## Rattus norvegicus Twistnb, TWIST neighbor

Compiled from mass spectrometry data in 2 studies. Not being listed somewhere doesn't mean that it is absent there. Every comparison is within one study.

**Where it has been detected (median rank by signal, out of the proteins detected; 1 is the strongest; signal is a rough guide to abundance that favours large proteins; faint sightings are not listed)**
heart primordium | rank 4000 of 7200 (1 study)
primitive heart tube | rank 4600 of 7100 (1 study)

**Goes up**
3 days of differentiation vs undifferentiated myoblasts — membrane-enriched fraction of rat L6 myoblast cell line differentiated into myotubes — 1.4x (n=3)